# Heterogeneous nuclear ribonucleoprotein K (HNRNPK), Gallus gallus

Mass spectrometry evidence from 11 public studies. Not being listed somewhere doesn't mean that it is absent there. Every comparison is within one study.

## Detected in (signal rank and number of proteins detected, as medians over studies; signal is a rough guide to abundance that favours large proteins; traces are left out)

- midbrain	no. 50 of 5800 (1 study)
- brain	no. 66 of 6300 (1 study)
- chondrogenic micromass culture	no. 110 of 5900 (1 study)
- DT40 cells	no. 100 of 5100 (2 studies, 74 to 140)
- embryonic fibroblasts	no. 120 of 2300 (1 study)
- bursa of Fabricius (Gallus gallus with Reticuloendotheliosis virus)	no. 210 of 5600 (1 study)
- skeletal muscle	no. 130 of 1000 (1 study)
- liver	no. 360 of 3300 (2 studies, 180 to 530)
- breast muscle	no. 580 of 1300 (1 study)

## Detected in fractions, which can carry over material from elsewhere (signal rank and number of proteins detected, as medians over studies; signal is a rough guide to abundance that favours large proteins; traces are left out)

- DT40 cells, chromatin	no. 98 of 4200 (1 study)

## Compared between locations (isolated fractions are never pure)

- Gallus gallus embryo cells; migrasomes (collagen) vs cell body: 1.9× lower (n=3)
- Gallus gallus embryo cells; migrasomes (trypsin) vs cell body: 1.9× lower (n=2)